Title: Proteome changes in human HEK293T cells after 24 hours of MLN4924 versus DMSO [1-263 of 527]

MLN4924 (pevonedistat) blocks the NEDD8-activating enzyme and so prevents activation of cullin-RING ubiquitin ligases. These ligases target many cell-cycle regulators and signalling proteins for proteasomal degradation. Human HEK293T cells were treated with 2 µM MLN4924 or the DMSO vehicle for 24 hours, and whole-cell proteomes were compared.

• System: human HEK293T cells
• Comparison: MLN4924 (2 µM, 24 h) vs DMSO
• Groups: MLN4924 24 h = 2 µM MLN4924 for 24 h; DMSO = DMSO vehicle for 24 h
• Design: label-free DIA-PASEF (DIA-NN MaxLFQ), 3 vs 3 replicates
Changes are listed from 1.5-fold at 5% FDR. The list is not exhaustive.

Of 7806 proteins tested, 415 were higher and 112 lower in “MLN4924 24 h” than in “DMSO”.

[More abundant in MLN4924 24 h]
gene_name	accession	protein_name	fold
MYO10	Q9HD67	Unconventional myosin-X	16×
TRPC4AP	Q8TEL6	Short transient receptor potential channel 4-associated protein	12×
CDT1	Q9H211	DNA replication factor Cdt1	8×
CCNF	P41002	Cyclin-F	7.6×
ZSWIM6	Q9HCJ5	Zinc finger SWIM domain-containing protein 6	7.4×
FNIP1	Q8TF40	Folliculin-interacting protein 1	6.6×
KCTD20	Q7Z5Y7	BTB/POZ domain-containing protein KCTD20	6.3×
KLHL15	Q96M94	Kelch-like protein 15	6.3×
CDC25A	P30304	M-phase inducer phosphatase 1	6.2×
CCNE1	P24864	G1/S-specific cyclin-E1	5.8×
TRIM44	Q96DX7	Tripartite motif-containing protein 44	5.8×
EFHD1	Q9BUP0	EF-hand domain-containing protein D1	5.6×
DCAF15	Q66K64	DDB1- and CUL4-associated factor 15	5.5×
CCND2	P30279	G1/S-specific cyclin-D2	5.4×
PRAME	P78395	Melanoma antigen preferentially expressed in tumors	5.1×
SPOP	O43791	Speckle-type POZ protein	4.8×
BTBD1	Q9H0C5	BTB/POZ domain-containing protein 1	4.8×
RNF187	Q5TA31	E3 ubiquitin-protein ligase RNF187	4.8×
ASB3	Q9Y575	Ankyrin repeat and SOCS box protein 3	4.7×
CCNE2	O96020	G1/S-specific cyclin-E2	4.5×
NUSAP1	Q9BXS6	Nucleolar and spindle-associated protein 1	4.5×
CDC25B	P30305	M-phase inducer phosphatase 2	4.5×
WEE1	P30291	Wee1-like protein kinase	4.2×
MORF4L1	Q9UBU8	Mortality factor 4-like protein 1	4.1×
HSF2	Q03933	Heat shock factor protein 2	4.1×
IREB2	P48200	Iron-responsive element-binding protein 2	4.1×
TSPYL2	Q9H2G4	Testis-specific Y-encoded-like protein 2	4.1×
ETNK1	Q9HBU6	Ethanolamine kinase 1	3.9×
ASB7	Q9H672	Ankyrin repeat and SOCS box protein 7	3.8×
ORC1	Q13415	Origin recognition complex subunit 1	3.7×
MORF4L2	Q15014	Mortality factor 4-like protein 2	3.6×
FBXO28	Q9NVF7	F-box only protein 28	3.6×
BRWD3	Q6RI45	Bromodomain and WD repeat-containing protein 3	3.6×
KPNA5	O15131	Importin subunit alpha-6	3.6×
MXI1	P50539	Max-interacting protein 1	3.5×
PCMTD2	Q9NV79	Protein-L-isoaspartate O-methyltransferase domain-containing protein 2	3.5×
KLHDC3	Q9BQ90	Kelch domain-containing protein 3	3.5×
TSPYL1	Q9H0U9	Testis-specific Y-encoded-like protein 1	3.4×
BTBD10	Q9BSF8	BTB/POZ domain-containing protein 10	3.4×
NCKAP5L	Q9HCH0	Nck-associated protein 5-like	3.4×
KCTD9	Q7L273	BTB/POZ domain-containing protein KCTD9	3.3×
KCTD10	Q9H3F6	BTB/POZ domain-containing adapter for CUL3-mediated RhoA degradation protein 3	3.3×
EIF1AD	Q8N9N8	Probable RNA-binding protein EIF1AD	3.3×
PARP4	Q9UKK3	Protein mono-ADP-ribosyltransferase PARP4	3.3×
CRY1	Q16526	Cryptochrome-1	3.2×
RAB40C	Q96S21	Ras-related protein Rab-40C	3.2×
SRXN1	Q9BYN0	Sulfiredoxin-1	3.2×
PRICKLE1	Q96MT3	Prickle-like protein 1	3.2×
RBBP8	Q99708	DNA endonuclease RBBP8	3.2×
IDI1	Q13907	Isopentenyl-diphosphate Delta-isomerase 1	3.1×
CENPE	Q02224	Centromere-associated protein E	3.1×
FEM1A	Q9BSK4	Protein fem-1 homolog A	3.1×
TRIB3	Q96RU7	Tribbles homolog 3	3.1×
USP11	P51784	Ubiquitin carboxyl-terminal hydrolase 11	3.1×
FNIP2	Q9P278	Folliculin-interacting protein 2	3.1×
KLHL21	Q9UJP4	Kelch-like protein 21	3.1×
FBXO21	O94952	F-box only protein 21	3.1×
ZER1	Q7Z7L7	Protein zer-1 homolog	3×
AJUBA	Q96IF1	LIM domain-containing protein ajuba	3×
SHKBP1	Q8TBC3	SH3KBP1-binding protein 1	3×
FBXO38	Q6PIJ6	F-box only protein 38	3×
BAHD1	Q8TBE0	Bromo adjacent homology domain-containing 1 protein	3×
PMM1	Q92871	Phosphomannomutase 1	3×
ZCCHC12	Q6PEW1	Zinc finger CCHC domain-containing protein 12	3×
PIK3R3	Q92569	Phosphatidylinositol 3-kinase regulatory subunit gamma	3×
TROAP	Q12815	Tastin	2.9×
APPBP2	Q92624	Amyloid protein-binding protein 2	2.9×
DLG5	Q8TDM6	Disks large homolog 5	2.9×
SHCBP1	Q8NEM2	SHC SH2 domain-binding protein 1	2.8×
AMBRA1	Q9C0C7	Activating molecule in BECN1-regulated autophagy protein 1	2.8×
FBH1	Q8NFZ0	F-box DNA helicase 1	2.8×
C5orf22	Q49AR2	UPF0489 protein C5orf22	2.8×
CLSPN	Q9HAW4	Claspin	2.8×
RASEF	Q8IZ41	Ras and EF-hand domain-containing protein	2.8×
FEM1B	Q9UK73	Protein fem-1 homolog B	2.8×
PNMA1	Q8ND90	Paraneoplastic antigen Ma1	2.7×
BACH1	O14867	Transcription regulator protein BACH1	2.7×
ZNF296	Q8WUU4	Zinc finger protein 296	2.7×
LPIN1	Q14693	Phosphatidate phosphatase LPIN1	2.7×
RAB11FIP3	O75154	Rab11 family-interacting protein 3	2.7×
GGNBP2	Q9H3C7	Gametogenetin-binding protein 2	2.7×
KCTD13	Q8WZ19	BTB/POZ domain-containing adapter for CUL3-mediated RhoA degradation protein 1	2.7×
PER1	O15534	Period circadian protein homolog 1	2.7×
KCTD3	Q9Y597	BTB/POZ domain-containing protein KCTD3	2.7×
BRWD1	Q9NSI6	Bromodomain and WD repeat-containing protein 1	2.6×
ORC6	Q9Y5N6	Origin recognition complex subunit 6	2.6×
CDC6	Q99741	Cell division control protein 6 homolog	2.6×
ANKRD9	Q96BM1	Ankyrin repeat domain-containing protein 9	2.6×
USP37	Q86T82	Ubiquitin carboxyl-terminal hydrolase 37	2.6×
CRY2	Q49AN0	Cryptochrome-2	2.6×
SUFU	Q9UMX1	Suppressor of fused homolog	2.6×
KLHDC2	Q9Y2U9	Kelch domain-containing protein 2	2.5×
LRRC41	Q15345	Leucine-rich repeat-containing protein 41	2.5×
ASB1	Q9Y576	Ankyrin repeat and SOCS box protein 1	2.5×
KLHL8	Q9P2G9	Kelch-like protein 8	2.5×
SUV39H1	O43463	Histone-lysine N-methyltransferase SUV39H1	2.5×
MRAS	O14807	Ras-related protein M-Ras	2.5×
DTL	Q9NZJ0	Denticleless protein homolog	2.5×
TBC1D14	Q9P2M4	TBC1 domain family member 14	2.5×
FZR1	Q9UM11	Fizzy-related protein homolog	2.5×
FBXW11	Q9UKB1	F-box/WD repeat-containing protein 11	2.5×
ZXDC	Q2QGD7	Zinc finger protein ZXDC	2.5×
ATF4	P18848	Cyclic AMP-dependent transcription factor ATF-4	2.5×
TFDP2	Q14188	Transcription factor Dp-2	2.5×
KLHL20	Q9Y2M5	Kelch-like protein 20	2.5×
CTNNB1	P35222	Catenin beta-1	2.5×
NEO1	Q92859	Neogenin	2.5×
KLHDC10	Q6PID8	Kelch domain-containing protein 10	2.4×
MCC	P23508	Colorectal mutant cancer protein	2.4×
FIRRM	Q9NSG2	FIGNL1-interacting regulator of recombination and mitosis	2.4×
CAPN7	Q9Y6W3	Calpain-7	2.4×
BTRC	Q9Y297	F-box/WD repeat-containing protein 1A	2.4×
FBXL3	Q9UKT7	F-box/LRR-repeat protein 3	2.4×
FBXO3	Q9UK99	F-box only protein 3	2.4×
GCLM	P48507	Glutamate--cysteine ligase regulatory subunit	2.4×
KLHL12	Q53G59	Kelch-like protein 12	2.4×
BRD2	P25440	Bromodomain-containing protein 2	2.4×
MIER3	Q7Z3K6	Mesoderm induction early response protein 3	2.4×
FBXO11	Q86XK2	F-box only protein 11	2.4×
CARD10	Q9BWT7	Caspase recruitment domain-containing protein 10	2.4×
KLHL23	Q8NBE8	Kelch-like protein 23	2.4×
EGLN2	Q96KS0	Prolyl hydroxylase EGLN2	2.4×
TBX3	O15119	T-box transcription factor TBX3	2.4×
LRR1	Q96L50	Leucine-rich repeat protein 1	2.4×

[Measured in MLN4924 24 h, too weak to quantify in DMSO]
symbol	accession	protein	replicates_detected
HIF1A	Q16665	Hypoxia-inducible factor 1-alpha	3/3
WSB1	Q9Y6I7	WD repeat and SOCS box-containing protein 1	3/3
PHTF2	Q8N3S3	Protein PHTF2	3/3
HSBP1	O75506	Heat shock factor-binding protein 1	3/3
CYTH3	O43739	Cytohesin-3	3/3
RIMS3	Q9UJD0	Regulating synaptic membrane exocytosis protein 3	3/3
RASSF3	Q86WH2	Ras association domain-containing protein 3	3/3
TRIB1	Q96RU8	Tribbles homolog 1	3/3
DEDD	O75618	Death effector domain-containing protein	3/3
UHMK1	Q8TAS1	Serine/threonine-protein kinase Kist	3/3
SPOPL	Q6IQ16	Speckle-type POZ protein-like	3/3
BTBD6	Q96KE9	BTB/POZ domain-containing protein 6	3/3
STK40	Q8N2I9	Serine/threonine-protein kinase 40	3/3
KCTD2	Q14681	BTB/POZ domain-containing protein KCTD2	3/3
OSGIN1	Q9UJX0	Oxidative stress-induced growth inhibitor 1	3/3
AXIN2	Q9Y2T1	Axin-2	3/3
HINFP	Q9BQA5	Histone H4 transcription factor	3/3
MYORG	Q6NSJ0	Myogenesis-regulating glycosidase	3/3
CCND3	P30281	G1/S-specific cyclin-D3	3/3
SOX13	Q9UN79	Transcription factor SOX-13	3/3
NFE2L2	Q16236	Nuclear factor erythroid 2-related factor 2	3/3
PPARGC1B	Q86YN6	Peroxisome proliferator-activated receptor gamma coactivator 1-beta	3/3
BHLHE40	O14503	Class E basic helix-loop-helix protein 40	3/3
RHOBTB2	Q9BYZ6	Rho-related BTB domain-containing protein 2	3/3
FBXL5	Q9UKA1	F-box/LRR-repeat protein 5	3/3
WWC1	Q8IX03	Protein KIBRA	3/3
TULP4	Q9NRJ4	Tubby-related protein 4	3/3

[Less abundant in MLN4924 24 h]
symbol	accession	description	fold
GP1BB	P13224	Platelet glycoprotein Ib beta chain	3.6×
AMOT	Q4VCS5	Angiomotin	3×
FAR2	Q96K12	Fatty acyl-CoA reductase 2	2.7×
LAMA4	Q16363	Laminin subunit alpha-4	2.7×
AGRN	O00468	Agrin	2.6×
MFAP3	P55082	Microfibril-associated glycoprotein 3	2.6×
CES2	O00748	Cocaine esterase	2.5×
MTARC1	Q5VT66	Mitochondrial amidoxime-reducing component 1	2.4×
NEDD8	Q15843	Ubiquitin-like protein NEDD8	2.4×
KLRG2	A4D1S0	Killer cell lectin-like receptor subfamily G member 2	2.3×
COL6A1	P12109	Collagen alpha-1(VI) chain	2.3×
ZFAND5	O76080	AN1-type zinc finger protein 5	2.2×
LAMA5	O15230	Laminin subunit alpha-5	2.2×
APH1A	Q96BI3	Gamma-secretase subunit APH-1A	2.2×
PLIN2	Q99541	Perilipin-2	2.2×
TMEM129	A0AVI4	E3 ubiquitin-protein ligase TM129	2.2×
HSPG2	P98160	Basement membrane-specific heparan sulfate proteoglycan core protein	2.2×
TPCN2	Q8NHX9	Two pore channel protein 2	2.2×
AP3B2	Q13367	AP-3 complex subunit beta-2	2.2×
GPR50	Q13585	Melatonin-related receptor	2.1×
OBI1	Q5W0B1	ORC ubiquitin ligase 1	2.1×
ADIPOR1	Q96A54	Adiponectin receptor protein 1	2.1×
NRCAM	Q92823	Neuronal cell adhesion molecule	2.1×
CELSR1	Q9NYQ6	Cadherin EGF LAG seven-pass G-type receptor 1	2×
NAT14	Q8WUY8	Probable N-acetyltransferase 14	2×
MSRB2	Q9Y3D2	Methionine-R-sulfoxide reductase B2, mitochondrial	2×
ZNF423	Q2M1K9	Zinc finger protein 423	2×
MRTFA	Q969V6	Myocardin-related transcription factor A	2×
SFT2D3	Q587I9	Vesicle transport protein SFT2C	2×
H1-0	P07305	Histone H1.0	2×
MARCHF6	O60337	E3 ubiquitin-protein ligase MARCHF6	2×
SERPINF1	P36955	Pigment epithelium-derived factor	1.9×
NID2	Q14112	Nidogen-2	1.9×
ABCC10	Q5T3U5	ATP-binding cassette sub-family C member 10	1.9×
RNF135	Q8IUD6	E3 ubiquitin-protein ligase RNF135	1.9×
PXDN	Q92626	Peroxidasin homolog	1.9×
GALNT16	Q8N428	Polypeptide N-acetylgalactosaminyltransferase 16	1.9×
ACSL6	Q9UKU0	Long-chain-fatty-acid--CoA ligase 6	1.8×
ZNF624	Q9P2J8	Zinc finger protein 624	1.8×
MFSD3	Q96ES6	Major facilitator superfamily domain-containing protein 3	1.8×
PLPP6	Q8IY26	Polyisoprenoid diphosphate/phosphate phosphohydrolase PLPP6	1.8×
CPNE8	Q86YQ8	Copine-8	1.8×
FBXW9	Q5XUX1	F-box/WD repeat-containing protein 9	1.8×
PTCD2	Q8WV60	Pentatricopeptide repeat-containing protein 2, mitochondrial	1.8×
RETSAT	Q6NUM9	All-trans-retinol 13,14-reductase	1.8×
FURIN	P09958	Furin	1.8×
TLCD1	Q96CP7	TLC domain-containing protein 1	1.8×
GOLM1	Q8NBJ4	Golgi membrane protein 1	1.8×
DGLUCY	Q7Z3D6	D-glutamate cyclase, mitochondrial	1.8×
ZSCAN12	O43309	Zinc finger and SCAN domain-containing protein 12	1.7×
LENG9	Q96B70	Leukocyte receptor cluster member 9	1.7×
TCF25	Q9BQ70	Ribosome quality control complex subunit TCF25	1.7×
ALDH1L2	Q3SY69	Mitochondrial 10-formyltetrahydrofolate dehydrogenase	1.7×
LIPT2	A6NK58	Octanoyl-[acyl-carrier-protein]:protein N-octanoyltransferase LIPT2, mitochondrial	1.7×
ZNF22	P17026	Zinc finger protein 22	1.7×
FAM234A	Q9H0X4	Protein FAM234A	1.7×
ZNF589	Q86UQ0	Zinc finger protein 589	1.7×
PCYOX1L	Q8NBM8	Prenylcysteine oxidase 1-like	1.7×
PIGX	Q8TBF5	GPI alpha-1,4-mannosyltransferase I, stabilizing subunit	1.7×
WWOX	Q9NZC7	WW domain-containing oxidoreductase	1.7×
SORL1	Q92673	Sortilin-related receptor	1.7×
ERLIN1	O75477	Erlin-1	1.7×
MEGF8	Q7Z7M0	Multiple epidermal growth factor-like domains protein 8	1.7×
YDJC	A8MPS7	Carbohydrate deacetylase	1.7×
ZFP62	Q8NB50	Zinc finger protein 62 homolog	1.7×
COL18A1	P39060	Collagen alpha-1(XVIII) chain	1.7×
TMEM219	Q86XT9	Insulin-like growth factor-binding protein 3 receptor	1.7×
GOLIM4	O00461	Golgi integral membrane protein 4	1.7×
SARDH	Q9UL12	Sarcosine dehydrogenase, mitochondrial	1.7×
LRP2	P98164	Low-density lipoprotein receptor-related protein 2	1.6×
CYP27C1	Q4G0S4	Cytochrome P450 27C1	1.6×
B3GALT6	Q96L58	Beta-1,3-galactosyltransferase 6	1.6×
OGDHL	Q9ULD0	2-oxoglutarate dehydrogenase-like, mitochondrial	1.6×
DST	Q03001	Dystonin	1.6×
PEX7	O00628	Peroxisomal targeting signal 2 receptor	1.6×
RNF167	Q9H6Y7	E3 ubiquitin-protein ligase RNF167	1.6×
MOCS1	Q9NZB8	Molybdenum cofactor biosynthesis protein 1	1.6×
SLC6A15	Q9H2J7	Sodium-dependent neutral amino acid transporter B(0)AT2	1.6×
PDP2	Q9P2J9	[Pyruvate dehydrogenase [acetyl-transferring]]-phosphatase 2, mitochondrial	1.6×
VPS8	Q8N3P4	Vacuolar protein sorting-associated protein 8 homolog	1.6×
SIL1	Q9H173	Nucleotide exchange factor SIL1	1.6×
PITPNM1	O00562	Membrane-associated phosphatidylinositol transfer protein 1	1.6×
FBXO4	Q9UKT5	F-box only protein 4	1.6×
SSH3	Q8TE77	Protein phosphatase Slingshot homolog 3	1.6×
H6PD	O95479	GDH/6PGL endoplasmic bifunctional protein	1.6×
YIF1A	O95070	Protein YIF1A	1.6×
TMEM14C	Q9P0S9	Transmembrane protein 14C	1.6×
NRP1	O14786	Neuropilin-1	1.6×
TOP1MT	Q969P6	DNA topoisomerase I, mitochondrial	1.6×
GHDC	Q8N2G8	GH3 domain-containing protein	1.6×
NME4	O00746	Nucleoside diphosphate kinase, mitochondrial	1.6×
ACAD11	Q709F0	Acyl-CoA dehydrogenase family member 11	1.6×
AMOTL1	Q8IY63	Angiomotin-like protein 1	1.6×
ISOC2	Q96AB3	Isochorismatase domain-containing protein 2	1.6×
METAP1D	Q6UB28	Methionine aminopeptidase 1D, mitochondrial	1.6×
NUS1	Q96E22	Dehydrodolichyl diphosphate synthase complex subunit NUS1	1.5×
MAPK12	P53778	Mitogen-activated protein kinase 12	1.5×
NLRX1	Q86UT6	NLR family member X1	1.5×
OSBPL5	Q9H0X9	Oxysterol-binding protein-related protein 5	1.5×
MRC2	Q9UBG0	C-type mannose receptor 2	1.5×
HSD17B8	Q92506	(3R)-3-hydroxyacyl-CoA dehydrogenase	1.5×
MAN1B1	Q9UKM7	Endoplasmic reticulum mannosyl-oligosaccharide 1,2-alpha-mannosidase	1.5×
PUSL1	Q8N0Z8	tRNA pseudouridine synthase-like 1	1.5×
SLC7A2	P52569	Cationic amino acid transporter 2	1.5×
EARS2	Q5JPH6	Nondiscriminating glutamyl-tRNA synthetase EARS2, mitochondrial	1.5×
MRPS5	P82675	Small ribosomal subunit protein uS5m	1.5×
KCT2	Q8NC54	Keratinocyte-associated transmembrane protein 2	1.5×
PC	P11498	Pyruvate carboxylase, mitochondrial	1.5×
NAGLU	P54802	Alpha-N-acetylglucosaminidase	1.5×
TPCN1	Q9ULQ1	Two pore channel protein 1	1.5×
GALC	P54803	Galactocerebrosidase	1.5×
DDB2	Q92466	DNA damage-binding protein 2	1.5×

The increases are dominated by cullin-RING ligase substrates and adaptors. Substrates include CDT1, CDC25A, cyclins E1, E2 and F, WEE1, FNIP1 and HIF1A, and adaptors include KLHL15, SPOP, SPOPL, DCAF15, KCTD20, ASB3 and ASB7. These rise further than after 6 hours of treatment. The decreases are smaller and include several extracellular matrix and basement membrane proteins (laminins α4 and α5, perlecan, agrin, collagen VI α1), which may reflect altered growth or secretion after prolonged cell-cycle disruption.